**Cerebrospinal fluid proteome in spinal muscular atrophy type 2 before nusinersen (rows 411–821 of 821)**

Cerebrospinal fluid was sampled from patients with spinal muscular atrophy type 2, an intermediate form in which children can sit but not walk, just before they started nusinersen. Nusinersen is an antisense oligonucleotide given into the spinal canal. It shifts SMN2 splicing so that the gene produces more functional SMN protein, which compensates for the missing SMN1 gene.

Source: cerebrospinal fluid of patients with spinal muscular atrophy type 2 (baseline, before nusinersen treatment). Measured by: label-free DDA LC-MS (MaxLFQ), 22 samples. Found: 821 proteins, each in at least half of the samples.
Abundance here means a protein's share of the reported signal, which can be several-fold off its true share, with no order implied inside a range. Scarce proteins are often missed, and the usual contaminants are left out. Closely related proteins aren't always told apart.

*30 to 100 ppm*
ADAM11 (Disintegrin and metalloproteinase domain-containing protein 11); ADGRB2 (Adhesion G protein-coupled receptor B2); ADGRL1 (Adhesion G protein-coupled receptor L1); ADGRL3 (Adhesion G protein-coupled receptor L3); AEBP1 (Adipocyte enhancer-binding protein 1); AGA (N(4)-(beta-N-acetylglucosaminyl)-L-asparaginase); ANG (Angiogenin); AP2B1 (AP-2 complex subunit beta); APOC3 (Apolipoprotein C-III); APOL1 (Apolipoprotein L1); APOM (Apolipoprotein M); ARMH4 (Armadillo-like helical domain-containing protein 4); ASAH1 (Acid ceramidase); B3GNT2 (N-acetyllactosaminide beta-1,3-N-acetylglucosaminyltransferase 2); BGN (Biglycan); BLVRB (Flavin reductase (NADPH)); C1QTNF4 (Complement C1q tumor necrosis factor-related protein 4); C1QTNF5 (Complement C1q tumor necrosis factor-related protein 5); C1RL (Complement C1r subcomponent-like protein); C4BPA (C4b-binding protein alpha chain); CA11 (Carbonic anhydrase-related protein 11); CACHD1 (VWFA and cache domain-containing protein 1); CAMK2A (Calcium/calmodulin-dependent protein kinase type II subunit alpha); CAMK2B (Calcium/calmodulin-dependent protein kinase type II subunit beta).
CANX (Calnexin); CBLN2 (Cerebellin-2); CBLN4 (Cerebellin-4); CCDC160 (Coiled-coil domain-containing protein 160); CD81 (CD81 antigen); CD9 (CD9 antigen); CDH11 (Cadherin-11); CDH15 (Cadherin-15); CDH18 (Cadherin-18); CDH5 (Cadherin-5); CDH6 (Cadherin-6); CELSR2 (Cadherin EGF LAG seven-pass G-type receptor 2); CHRDL1 (Chordin-like protein 1); CLEC11A (C-type lectin domain family 11 member A); CLSTN2 (Calsyntenin-2); CNTN3 (Contactin-3); CNTN4 (Contactin-4); CNTN6 (Contactin-6); COCH (Cochlin); COL14A1 (Collagen alpha-1(XIV) chain); COTL1 (Coactosin-like protein); CPN1 (Carboxypeptidase N catalytic chain); CPN2 (Carboxypeptidase N subunit 2); CSF1 (Macrophage colony-stimulating factor 1).
CTSB (Cathepsin B); CTSF (Cathepsin F); CTSH (Pro-cathepsin H); DCC (Netrin receptor DCC); DDAH1 (N(G),N(G)-dimethylarginine dimethylaminohydrolase 1); DPP6 (A-type potassium channel modulatory protein DPP6); DPP7 (Dipeptidyl peptidase 2); DSC2 (Desmocollin-2); DSG2 (Desmoglein-2); EFEMP2 (EGF-containing fibulin-like extracellular matrix protein 2); EFNB1 (Ephrin-B1); ENO1 (Alpha-enolase); EPHA5 (Ephrin type-A receptor 5); EPHA7 (Ephrin type-A receptor 7); ESAM (Endothelial cell-selective adhesion molecule); F13B (Coagulation factor XIII B chain); FBN1 (Fibrillin-1); FCGR3A (Low affinity immunoglobulin gamma Fc region receptor III-A); FGL2 (Fibroleukin); FRRS1L (DOMON domain-containing protein FRRS1L); FSCN1 (Fascin); FSTL4 (Follistatin-related protein 4); FSTL5 (Follistatin-related protein 5); GALNT7 (N-acetylgalactosaminyltransferase 7).
GAS6 (Growth arrest-specific protein 6); GASK1B (Golgi-associated kinase 1B); GDF11 (Growth/differentiation factor 11); GDI2 (Rab GDP dissociation inhibitor beta); GFRA2 (GDNF family receptor alpha-2); GMFB (Glia maturation factor beta); GNS (N-acetylglucosamine-6-sulfatase); GOLIM4 (Golgi integral membrane protein 4); GOT2 (Aspartate aminotransferase, mitochondrial); GPC1 (Glypican-1); GPLD1 (Phosphatidylinositol-glycan-specific phospholipase D); GPR158 (Metabotropic glycine receptor); GPR37 (Prosaposin receptor GPR37); GSTP1 (Glutathione S-transferase P); H4C1 (Histone H4); HABP2 (Factor VII-activating protease); HEG1 (Protein HEG homolog 1); HGFAC (Hepatocyte growth factor activator serine protease); HLA-C (HLA class I histocompatibility antigen, C alpha chain); HPR (Haptoglobin-related protein); HS6ST3 (Heparan-sulfate 6-O-sulfotransferase 3); HSP90AA1 (Heat shock protein HSP 90-alpha); HSP90B1 (Endoplasmin); HSPA13 (Heat shock 70 kDa protein 13).
HSPA8 (Heat shock cognate 71 kDa protein); HTRA1 (Serine protease HTRA1); HYAL1 (Hyaluronidase-1); HYOU1 (Hypoxia up-regulated protein 1); ICAM2 (Intercellular adhesion molecule 2); ICAM5 (Intercellular adhesion molecule 5); IGFBP3 (Insulin-like growth factor-binding protein 3); IGFBP5 (Insulin-like growth factor-binding protein 5); IGHV1-18 (Immunoglobulin heavy variable 1-18); IGHV1-24 (Immunoglobulin heavy variable 1-24); IGHV1-69 (Immunoglobulin heavy variable 1-69); IGKV1-8/IGKV1-9 (Immunoglobulin kappa variable 1-8); IGKV2-30/IGKV2D-30 (Immunoglobulin kappa variable 2-30); IGLON5 (IgLON family member 5); IGLV2-18 (Immunoglobulin lambda variable 2-18); IGLV5-39/IGLV5-45 (Immunoglobulin lambda variable 5-39); IGSF21 (Immunoglobulin superfamily member 21); INAFM2 (Putative transmembrane protein INAFM2); ISLR2 (Immunoglobulin superfamily containing leucine-rich repeat protein 2); JAM2 (Junctional adhesion molecule B); JCHAIN (Immunoglobulin J chain); LAMA2 (Laminin subunit alpha-2); LAMB1 (Laminin subunit beta-1); LAMC1 (Laminin subunit gamma-1).
LBP (Lipopolysaccharide-binding protein); LCP1 (Plastin-2); LDHA (L-lactate dehydrogenase A chain); LGMN (Legumain); LRP1 (Prolow-density lipoprotein receptor-related protein 1); LTBP4 (Latent-transforming growth factor beta-binding protein 4); LYVE1 (Lymphatic vessel endothelial hyaluronic acid receptor 1); MAN1C1 (Mannosyl-oligosaccharide 1,2-alpha-mannosidase IC); MAN2A1 (Alpha-mannosidase 2); MANBA (Beta-mannosidase); MASP1 (Mannan-binding lectin serine protease 1); MFGE8 (Lactadherin); MGAT1 (Alpha-1,3-mannosyl-glycoprotein 2-beta-N-acetylglucosaminyltransferase); MGP (Matrix Gla protein); MINPP1 (Multiple inositol polyphosphate phosphatase 1); MMRN2 (Multimerin-2); MRC1 (Macrophage mannose receptor 1); MSTN (Growth/differentiation factor 8); MT3 (Metallothionein-3); NAXE (NAD(P)H-hydrate epimerase); NDRG2 (Protein NDRG2); NLGN1 (Neuroligin-1); NLGN4X (Neuroligin-4, X-linked); NPEPPS (Puromycin-sensitive aminopeptidase).
NTNG1 (Netrin-G1); NTRK2 (BDNF/NT-3 growth factors receptor); NUCB2 (Nucleobindin-2); NXPH1 (Neurexophilin-1); P4HB (Protein disulfide-isomerase); PARK7 (Parkinson disease protein 7); PCDH1 (Protocadherin-1); PCDH10 (Protocadherin-10); PCDH7 (Protocadherin-7); PCDH9 (Protocadherin-9); PCDHAC2 (Protocadherin alpha-C2); PCDHGC5 (Protocadherin gamma-C5); PCMT1 (Protein-L-isoaspartate(D-aspartate) O-methyltransferase); PCSK1 (Neuroendocrine convertase 1); PCSK2 (Neuroendocrine convertase 2); PCSK9 (Proprotein convertase subtilisin/kexin type 9); PDIA3 (Protein disulfide-isomerase A3); PFN1 (Profilin-1); PGK1 (Phosphoglycerate kinase 1); PLD3 (5'-3' exonuclease PLD3); PLXDC1 (Plexin domain-containing protein 1); PLXNB2 (Plexin-B2); PPIC (Peptidyl-prolyl cis-trans isomerase C); PRDX1 (Peroxiredoxin-1).
PRDX6 (Peroxiredoxin-6); PRELP (Prolargin); PROC (Vitamin K-dependent protein C); PROCR (Endothelial protein C receptor); PRRT3 (Proline-rich transmembrane protein 3); PTPRR (Receptor-type tyrosine-protein phosphatase R); PVALB (Parvalbumin alpha); PVR (Poliovirus receptor); QDPR (Dihydropteridine reductase); QSOX2 (Sulfhydryl oxidase 2); RCN1 (Reticulocalbin-1); RGMB (Repulsive guidance molecule B); RNASE6 (Ribonuclease K6); ROBO1 (Roundabout homolog 1); RTN4R (Reticulon-4 receptor); RTN4RL2 (Reticulon-4 receptor-like 2); S100B (Protein S100-B); SCN3B (Sodium channel regulatory subunit beta-3); SDCBP (Syntenin-1); SELENBP1 (Methanethiol oxidase); SELL (L-selectin); SEMA3G (Semaphorin-3G); SEMA6D (Semaphorin-6D); SERPINA10 (Protein Z-dependent protease inhibitor).
SGCE (Epsilon-sarcoglycan); SH3BGRL (Adapter SH3BGRL); SH3BGRL3 (SH3 domain-binding glutamic acid-rich-like protein 3); SHBG (Sex hormone-binding globulin); SIAE (Sialate O-acetylesterase); SIGLEC14/SIGLEC5 (Sialic acid-binding Ig-like lectin 14); SLC39A10 (Zinc transporter ZIP10); SLC3A2 (Amino acid transporter heavy chain SLC3A2); SLC4A1 (Band 3 anion transport protein); SLC5A5 (Sodium/iodide cotransporter); SLITRK4 (SLIT and NTRK-like protein 4); SMOC1 (SPARC-related modular calcium-binding protein 1); SOD2 (Superoxide dismutase [Mn], mitochondrial); SORCS1 (VPS10 domain-containing receptor SorCS1); SORCS3 (VPS10 domain-containing receptor SorCS3); SORL1 (Sortilin-related receptor); SORT1 (Sortilin); SPOCK1 (Testican-1); SPON1 (Spondin-1); SST (Somatostatin); ST6GAL2 (Beta-galactoside alpha-2,6-sialyltransferase 2); TGFBR3 (Transforming growth factor beta receptor type 3); THBS1 (Thrombospondin-1); THBS2 (Thrombospondin-2).
THBS4 (Thrombospondin-4); TK2 (Thymidine kinase 2, mitochondrial); TMEM132D (Transmembrane protein 132D); TNR (Tenascin-R); TNXB (Tenascin-X); TREM2 (Triggering receptor expressed on myeloid cells 2); TYRO3 (Tyrosine-protein kinase receptor TYRO3); WFDC1 (WAP four-disulfide core domain protein 1); YWHAB (14-3-3 protein beta/alpha).

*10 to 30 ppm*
A0A0G2JRQ6 (Ig-like domain-containing protein); ABHD14A (Protein ABHD14A); ABI3BP (Target of Nesh-SH3); ADA2 (Adenosine deaminase 2); ADAMDEC1 (ADAM DEC1); ADAMTS4 (A disintegrin and metalloproteinase with thrombospondin motifs 4); ADAMTS8 (A disintegrin and metalloproteinase with thrombospondin motifs 8); ANGPTL2 (Angiopoietin-related protein 2); ANPEP (Aminopeptidase N); APOB (Apolipoprotein B-100); ARSA (Arylsulfatase A); ATP1A2 (Sodium/potassium-transporting ATPase subunit alpha-2); ATP1B2 (Sodium/potassium-transporting ATPase subunit beta-2); B4GALT1 (Beta-1,4-galactosyltransferase 1); BCHE (Cholinesterase); CA2 (Carbonic anhydrase 2); CACNA2D2 (Voltage-dependent calcium channel subunit alpha-2/delta-2); CACNA2D3 (Voltage-dependent calcium channel subunit alpha-2/delta-3); CAT (Catalase); CCK (Cholecystokinin); CD109 (CD109 antigen); CD248 (Endosialin); CDH10 (Cadherin-10); CDH7 (Cadherin-7); CEL (Bile salt-activated lipase).
CEMIP (Cell migration-inducing and hyaluronan-binding protein); CFL1 (Cofilin-1); CHI3L2 (Chitinase-3-like protein 2); CHRD (Chordin); CHST10 (Carbohydrate sulfotransferase 10); CHST15 (Carbohydrate sulfotransferase 15); CLIC1 (Chloride intracellular channel protein 1); CLUL1 (Clusterin-like protein 1); CNTNAP5 (Contactin-associated protein-like 5); COL11A1 (Collagen alpha-1(XI) chain); COL15A1 (Collagen alpha-1(XV) chain); COL4A2 (Collagen alpha-2(IV) chain); COL5A1 (Collagen alpha-1(V) chain); COL6A2 (Collagen alpha-2(VI) chain); CPXM2 (Inactive carboxypeptidase-like protein X2); CRISP3 (Cysteine-rich secretory protein 3); CSPG4 (Chondroitin sulfate proteoglycan 4); CTSA (Lysosomal protective protein); CTSC (Dipeptidyl peptidase 1); CTSO (Cathepsin O); CUL1 (Cullin-1); CXADR (Coxsackievirus and adenovirus receptor); CYTL1 (Cytokine-like protein 1); EFNB3 (Ephrin-B3); ENPP5 (Ectonucleotide pyrophosphatase/phosphodiesterase family member 5).
ENPP6 (Glycerophosphocholine cholinephosphodiesterase ENPP6); ERAP1 (Endoplasmic reticulum aminopeptidase 1); F9 (Coagulation factor IX); FABP4 (Fatty acid-binding protein, adipocyte); FAM20C (Extracellular serine/threonine protein kinase FAM20C); FGFR3 (Fibroblast growth factor receptor 3); FKBP1A (Peptidyl-prolyl cis-trans isomerase FKBP1A); FRZB (Secreted frizzled-related protein 3); FUT11 (GDP-fucose protein O-fucosyltransferase 4); GAA (Lysosomal alpha-glucosidase); GALNT1 (Polypeptide N-acetylgalactosaminyltransferase 1); GALNT10 (Polypeptide N-acetylgalactosaminyltransferase 10); GALNT13 (Polypeptide N-acetylgalactosaminyltransferase 13); GALNT18 (Polypeptide N-acetylgalactosaminyltransferase 18); GANAB (Neutral alpha-glucosidase AB); GGCT (Gamma-glutamylcyclotransferase); GLDN (Gliomedin); GLG1 (Golgi apparatus protein 1); GLOD4 (Glyoxalase domain-containing protein 4); GOLM2 (Protein GOLM2); GPI (Glucose-6-phosphate isomerase); GRB2 (Growth factor receptor-bound protein 2); GSS (Glutathione synthetase); GSTO1 (Glutathione S-transferase omega-1); HBG1 (Hemoglobin subunit gamma-1).
HPRT1 (Hypoxanthine-guanine phosphoribosyltransferase); HSPA1A/HSPA1B (Heat shock 70 kDa protein 1A); IFI30 (Gamma-interferon-inducible lysosomal thiol reductase); IGF2 (Insulin-like growth factor 2); IGLV9-49 (Immunoglobulin lambda variable 9-49); IL1RAP (Interleukin-1 receptor accessory protein); ITM2B (Integral membrane protein 2B); KIT (Mast/stem cell growth factor receptor Kit); KLK11 (Kallikrein-11); LAIR1 (Leukocyte-associated immunoglobulin-like receptor 1); LAMA4 (Laminin subunit alpha-4); LAMB2 (Laminin subunit beta-2); LAMP1 (Lysosome-associated membrane glycoprotein 1); LFNG (Beta-1,3-N-acetylglucosaminyltransferase lunatic fringe); LMAN1 (Protein ERGIC-53); LRP8 (Low-density lipoprotein receptor-related protein 8); MAG (Myelin-associated glycoprotein); MAN1B1 (Endoplasmic reticulum mannosyl-oligosaccharide 1,2-alpha-mannosidase); MARCKS (Myristoylated alanine-rich C-kinase substrate); METRN (Meteorin); METRNL (Meteorin-like protein); MIA3 (Transport and Golgi organization protein 1 homolog); MLEC (Malectin); MRC2 (C-type mannose receptor 2); MSN (Moesin).
MST1/MST1L (Hepatocyte growth factor-like protein); MXRA7 (Matrix-remodeling-associated protein 7); MYDGF (Myeloid-derived growth factor); NAGA (Alpha-N-acetylgalactosaminidase); NAGLU (Alpha-N-acetylglucosaminidase); NENF (Neudesin); NEU1 (Sialidase-1); NRP2 (Neuropilin-2); NSF (Vesicle-fusing ATPase); NTRK3 (NT-3 growth factor receptor); NUTF2 (Nuclear transport factor 2); NXPH4 (Neurexophilin-4); PAPLN (Papilin); PCDH17 (Protocadherin-17); PCDHGC3 (Protocadherin gamma-C3); PDGFB (Platelet-derived growth factor subunit B); PLD4 (5'-3' exonuclease PLD4); PLOD1 (Procollagen-lysine,2-oxoglutarate 5-dioxygenase 1); PLOD3 (Multifunctional procollagen lysine hydroxylase and glycosyltransferase LH3); PPT1 (Palmitoyl-protein thioesterase 1); PRG4 (Proteoglycan 4); PTPRK (Receptor-type tyrosine-protein phosphatase kappa); RIDA (2-iminobutanoate/2-iminopropanoate deaminase); ROBO2 (Roundabout homolog 2); RTN4RL1 (Reticulon-4 receptor-like 1).
SEMA6A (Semaphorin-6A); SFN (14-3-3 protein sigma); SIL1 (Nucleotide exchange factor SIL1); SLC38A10 (Solute carrier family 38 member 10); SLC39A12 (Zinc transporter ZIP12); SMPDL3A (Cyclic GMP-AMP phosphodiesterase SMPDL3A); SMPDL3B (Acid sphingomyelinase-like phosphodiesterase 3b); SPOCK3 (Testican-3); STMN1 (Stathmin); TALDO1 (Transaldolase); TFRC (Transferrin receptor protein 1); TUBA1B/TUBA1C/TUBA1A/… (Tubulin alpha-1B chain); UBE2V2 (Ubiquitin-conjugating enzyme E2 variant 2); UNC5C (Netrin receptor UNC5C); VAPA (Vesicle-associated membrane protein-associated protein A); WBP2 (WW domain-binding protein 2); XXYLT1 (Xyloside xylosyltransferase 1); YWHAG (14-3-3 protein gamma).

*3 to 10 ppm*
ATF6B (Cyclic AMP-dependent transcription factor ATF-6 beta); ATP1B1 (Sodium/potassium-transporting ATPase subunit beta-1); BLMH (Bleomycin hydrolase); CA10 (Carbonic anhydrase-related protein 10); CFHR3 (Complement factor H-related protein 3); CSTB (Cystatin-B); EXT2 (Exostosin-2); FABP3 (Fatty acid-binding protein, heart); FBLN7 (Fibulin-7); FCN3 (Ficolin-3); GABARAPL2 (Gamma-aminobutyric acid receptor-associated protein-like 2); GALC (Galactocerebrosidase); H2BC9/H2BC15/H2BC4/… (Histone H2B type 1-H); H3-7 (Histone H3-7); ICAM1 (Intercellular adhesion molecule 1); IGKV6D-21 (Immunoglobulin kappa variable 6D-21); IGSF1 (Immunoglobulin superfamily member 1); LRRN1 (Leucine-rich repeat neuronal protein 1); LTBP2 (Latent-transforming growth factor beta-binding protein 2); MATN2 (Matrilin-2); MET (Hepatocyte growth factor receptor); MXRA8 (Matrix remodeling-associated protein 8); NLGN2 (Neuroligin-2); NME2/NME2P1 (Nucleoside diphosphate kinase B); NTS (Neurotensin/neuromedin N); OSCAR (Osteoclast-associated immunoglobulin-like receptor); PCP4 (Calmodulin regulator protein PCP4).
PDIA4 (Protein disulfide-isomerase A4); PGM1 (Phosphoglucomutase-1); PLA2G15 (Lysosomal phospholipase A and acyltransferase); PSAT1 (Phosphoserine aminotransferase); RAD23A (UV excision repair protein RAD23 homolog A); SCN4B (Sodium channel regulatory subunit beta-4); SNED1 (Sushi, nidogen and EGF-like domain-containing protein 1); TAGLN (Transgelin); TMEM132C (Transmembrane protein 132C); TNC (Tenascin); TPBG (Trophoblast glycoprotein); VIM (Vimentin); XYLT1 (Xylosyltransferase 1).

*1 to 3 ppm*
CPXM1 (Probable carboxypeptidase X1); GGT7 (Glutathione hydrolase 7).

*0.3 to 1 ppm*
SPTB (Spectrin beta chain, erythrocytic).